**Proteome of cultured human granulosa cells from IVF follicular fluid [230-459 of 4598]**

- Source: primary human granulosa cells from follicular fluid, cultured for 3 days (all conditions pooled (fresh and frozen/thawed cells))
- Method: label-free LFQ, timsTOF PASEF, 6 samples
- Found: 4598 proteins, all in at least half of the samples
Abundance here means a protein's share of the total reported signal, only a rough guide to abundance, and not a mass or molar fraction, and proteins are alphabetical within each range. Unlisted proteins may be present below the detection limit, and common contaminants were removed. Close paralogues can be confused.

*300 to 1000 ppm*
gene	name
AARS1	Alanine--tRNA ligase, cytoplasmic
AATF	Protein AATF
ABAT	4-aminobutyrate aminotransferase, mitochondrial
ACE2	Angiotensin-converting enzyme 2
ACSL4	Long-chain-fatty-acid--CoA ligase 4
ACTN1	Alpha-actinin-1
AIFM1	Apoptosis-inducing factor 1, mitochondrial
AK2	Adenylate kinase 2, mitochondrial
AKR1B1	Aldo-keto reductase family 1 member B1
ALDH18A1	Delta-1-pyrroline-5-carboxylate synthase
ALDH2	Aldehyde dehydrogenase, mitochondrial
ALPL	Alkaline phosphatase, tissue-nonspecific isozyme
ANXA1	Annexin A1
AP2A1	AP-2 complex subunit alpha-1
APEX1	DNA repair nuclease/redox regulator APEX1
APMAP	Adipocyte plasma membrane-associated protein
APOE	Apolipoprotein E
ARF1	ADP-ribosylation factor 1
ARF4	ADP-ribosylation factor 4
ARHGAP1	Rho GTPase-activating protein 1
ATIC	Bifunctional purine biosynthesis protein ATIC
ATL3	Atlastin-3
ATP5PB	ATP synthase peripheral stalk subunit b, mitochondrial
ATP5PD	ATP synthase peripheral stalk subunit d, mitochondrial
ATP6V1A	V-type proton ATPase catalytic subunit A
ATP6V1B2	V-type proton ATPase subunit B, brain isoform
B2M	Beta-2-microglobulin
CACNA2D1	Voltage-dependent calcium channel subunit alpha-2/delta-1
CALB2	Calretinin
CAPN2	Calpain-2 catalytic subunit
CAPZA1	F-actin-capping protein subunit alpha-1
CARHSP1	Calcium-regulated heat-stable protein 1
CAT	Catalase
CCT4	T-complex protein 1 subunit delta
CCT8	T-complex protein 1 subunit theta
CKB	Creatine kinase B-type
CLPTM1	Putative lipid scramblase CLPTM1
CMAS	N-acylneuraminate cytidylyltransferase
CNDP2	Cytosolic non-specific dipeptidase
CNN3	Calponin-3
COMT	Catechol O-methyltransferase
COPA	Coatomer subunit alpha
COPB2	Coatomer subunit beta'
COPG1	Coatomer subunit gamma-1
CORO1C	Coronin-1C
CSNK2A1/CSNK2A3	Casein kinase II subunit alpha
CSTB	Cystatin-B
CTNND1	Catenin delta-1
CTSB	Cathepsin B
CTSL	Procathepsin L
CTTN	Src substrate cortactin
CUTA	Protein CutA
CYB5A	Cytochrome b5
CYP19A1	Aromatase
CYP51A1	Lanosterol 14-alpha demethylase
DDX1	ATP-dependent RNA helicase DDX1
DDX17	Probable ATP-dependent RNA helicase DDX17
DDX39B	Spliceosome RNA helicase DDX39B
DDX5	Probable ATP-dependent RNA helicase DDX5
DENND5B	DENN domain-containing protein 5B
DST	Dystonin
DSTN	Destrin
ECE1	Endothelin-converting enzyme 1
ECH1	Delta(3,5)-Delta(2,4)-dienoyl-CoA isomerase, mitochondrial
ECHS1	Enoyl-CoA hydratase, mitochondrial
EEF1B2	Elongation factor 1-beta
EFTUD2	116 kDa U5 small nuclear ribonucleoprotein component
EIF3A	Eukaryotic translation initiation factor 3 subunit A
EIF4G1	Eukaryotic translation initiation factor 4 gamma 1
ENAH	Protein enabled homolog
EPB41L2	Band 4.1-like protein 2
ERO1A	ERO1-like protein alpha
ERP29	Endoplasmic reticulum resident protein 29
FDFT1	Squalene synthase
FDPS	Farnesyl pyrophosphate synthase
FKBP1A	Peptidyl-prolyl cis-trans isomerase FKBP1A
FLNC	Filamin-C
G6PD	Glucose-6-phosphate 1-dehydrogenase
GATD3	Glutamine amidotransferase-like class 1 domain-containing protein 3, mitochondrial
GBE1	1,4-alpha-glucan-branching enzyme
GCN1	Stalled ribosome sensor GCN1
GLO1	Lactoylglutathione lyase
GLS	Glutaminase kidney isoform, mitochondrial
GLUD1/GLUD2	Glutamate dehydrogenase 1, mitochondrial
GNB1	Guanine nucleotide-binding protein G(I)/G(S)/G(T) subunit beta-1
GNS	N-acetylglucosamine-6-sulfatase
GOT2	Aspartate aminotransferase, mitochondrial
GRAMD1B	Protein Aster-B
GSR	Glutathione reductase, mitochondrial
H3C1	Histone H3.1
H3C15	Histone H3.2
HACD3	Very-long-chain (3R)-3-hydroxyacyl-CoA dehydratase 3
HADH	Hydroxyacyl-coenzyme A dehydrogenase, mitochondrial
HADHB	Trifunctional enzyme subunit beta, mitochondrial
HDLBP	Vigilin
HK1	Hexokinase-1
HMOX2	Heme oxygenase 2
HNRNPC	Heterogeneous nuclear ribonucleoproteins C1/C2
HNRNPF	Heterogeneous nuclear ribonucleoprotein F
HNRNPUL2	Heterogeneous nuclear ribonucleoprotein U-like protein 2
HSDL2	Hydroxysteroid dehydrogenase-like protein 2
HSPA1B/HSPA1A	Heat shock 70 kDa protein 1B
HSPA6/HSPA7	Heat shock 70 kDa protein 6
HSPB1	Heat shock protein beta-1
HSPH1	Heat shock protein 105 kDa
IARS2	Isoleucine--tRNA ligase, mitochondrial
ITGA6	Integrin alpha-6
JCAD	Junctional cadherin 5-associated protein
KARS1	Lysine--tRNA ligase
KHDRBS1	KH domain-containing, RNA-binding, signal transduction-associated protein 1
KRT18	Keratin, type I cytoskeletal 18
LAP3	Cytosol aminopeptidase
LARS1	Leucine--tRNA ligase, cytoplasmic
LMAN1	Protein ERGIC-53
LMAN2	Vesicular integral-membrane protein VIP36
LMNB1	Lamin-B1
LRRC59	Leucine-rich repeat-containing protein 59
LTA4H	Leukotriene A-4 hydrolase
MACF1	Microtubule-actin cross-linking factor 1, isoforms 1/2/3/5
MACROH2A1	Core histone macro-H2A.1
MAP4	Microtubule-associated protein 4
MARS1	Methionine--tRNA ligase, cytoplasmic
MDH1	Malate dehydrogenase, cytoplasmic
MGARP	Protein MGARP
MOGS	Mannosyl-oligosaccharide glucosidase
MSN	Moesin
MXRA7	Matrix-remodeling-associated protein 7
MYL12B	Myosin regulatory light chain 12B
NIBAN2	Protein Niban 2
NNT	NAD(P) transhydrogenase, mitochondrial
NONO	Non-POU domain-containing octamer-binding protein
NPEPPS	Puromycin-sensitive aminopeptidase
NSDHL	Sterol-4-alpha-carboxylate 3-dehydrogenase, decarboxylating
NUCB1	Nucleobindin-1
NUCB2	Nucleobindin-2
NUMA1	Nuclear mitotic apparatus protein 1
NUP210	Nuclear pore membrane glycoprotein 210
OLA1	Obg-like ATPase 1
P3H2	Prolyl 3-hydroxylase 2
P4HA1	Prolyl 4-hydroxylase subunit alpha-1
PABPC1/PABPC3	Polyadenylate-binding protein 1
PDCD6IP	Programmed cell death 6-interacting protein
PDLIM5	PDZ and LIM domain protein 5
PEBP1	Phosphatidylethanolamine-binding protein 1
PFKP	ATP-dependent 6-phosphofructokinase, platelet type
PFN1	Profilin-1
PGM1	Phosphoglucomutase-1
PHB2	Prohibitin-2
PHF14	PHD finger protein 14
PITRM1	Presequence protease, mitochondrial
PLIN2	Perilipin-2
PLOD3	Multifunctional procollagen lysine hydroxylase and glycosyltransferase LH3
PLS3	Plastin-3
PMPCA	Mitochondrial-processing peptidase subunit alpha
PON2	Serum paraoxonase/arylesterase 2
PPA1	Inorganic pyrophosphatase
PPA2	Inorganic pyrophosphatase 2, mitochondrial
PPIB	Peptidyl-prolyl cis-trans isomerase B
PPP1CA	Serine/threonine-protein phosphatase PP1-alpha catalytic subunit
PPP2CB	Serine/threonine-protein phosphatase 2A catalytic subunit beta isoform
PRDX5	Peroxiredoxin-5, mitochondrial
PRPF8	Pre-mRNA-processing-splicing factor 8
PSMA2	Proteasome subunit alpha type-2
PSMC1	26S proteasome regulatory subunit 4
PSMC2	26S proteasome regulatory subunit 7
PSMC3	26S proteasome regulatory subunit 6A
PSMC4	26S proteasome regulatory subunit 6B
PSMD1	26S proteasome non-ATPase regulatory subunit 1
PSMD13	26S proteasome non-ATPase regulatory subunit 13
PSME1	Proteasome activator complex subunit 1
PSME2	Proteasome activator complex subunit 2
RAB11B	Ras-related protein Rab-11B
RAB1A	Ras-related protein Rab-1A
RAB7A	Ras-related protein Rab-7a
RACK1	Small ribosomal subunit protein RACK1
RAP1B/RAP1BL	Ras-related protein Rap-1b
RARS1	Arginine--tRNA ligase, cytoplasmic
RNH1	Ribonuclease inhibitor
RPL10A	Large ribosomal subunit protein uL1
RPL12	Large ribosomal subunit protein uL11
RPL17	Large ribosomal subunit protein uL22
RPL5	Large ribosomal subunit protein uL18
RPL6	Large ribosomal subunit protein eL6
RPL8	Large ribosomal subunit protein uL2
RPL9	Large ribosomal subunit protein uL6
RPLP1	Large ribosomal subunit protein P1
RPLP2	Large ribosomal subunit protein P2
RPS14	Small ribosomal subunit protein uS11
RPS17	Small ribosomal subunit protein eS17
RPS2	Small ribosomal subunit protein uS5
RPS3	Small ribosomal subunit protein uS3
RPS3A	Small ribosomal subunit protein eS1
RPS4X/RPS4Y1	Small ribosomal subunit protein eS4, X isoform
RPS7	Small ribosomal subunit protein eS7
RTCB	RNA-splicing ligase RtcB homolog
S100A9	Protein S100-A9
SCARB2	Lysosome membrane protein 2
SDF4	45 kDa calcium-binding protein
SDHA	Succinate dehydrogenase [ubiquinone] flavoprotein subunit, mitochondrial
SEC23A	Protein transport protein Sec23A
SEC31A	Protein transport protein Sec31A
SEMA7A	Semaphorin-7A
SERBP1	SERPINE1 mRNA-binding protein 1
SET/SETSIP	Protein SET
SF3B1	Splicing factor 3B subunit 1
SHMT2	Serine hydroxymethyltransferase, mitochondrial
SLC25A13	Electrogenic aspartate/glutamate antiporter SLC25A13, mitochondrial
SLC25A5	ADP/ATP translocase 2
SOD2	Superoxide dismutase [Mn], mitochondrial
SORD	Sorbitol dehydrogenase
SSB	Lupus La protein
STAR	Steroidogenic acute regulatory protein, mitochondrial
STOML2	Stomatin-like protein 2, mitochondrial
TARS1	Threonine--tRNA ligase 1, cytoplasmic
TFRC	Transferrin receptor protein 1
TJP1	Tight junction protein 1
TRIM28	Transcription intermediary factor 1-beta
TUBB4A	Tubulin beta-4A chain
UBE2L3	Ubiquitin-conjugating enzyme E2 L3
UBR4	E3 ubiquitin-protein ligase UBR4
UGDH	UDP-glucose 6-dehydrogenase
UNC45A	Protein unc-45 homolog A
UQCRC2	Cytochrome b-c1 complex subunit 2, mitochondrial
USO1	General vesicular transport factor p115
USP5	Ubiquitin carboxyl-terminal hydrolase 5
VARS1	Valine--tRNA ligase
VAT1	Synaptic vesicle membrane protein VAT-1 homolog
XPO1	Exportin-1
YARS1	Tyrosine--tRNA ligase, cytoplasmic
YBX1	Y-box-binding protein 1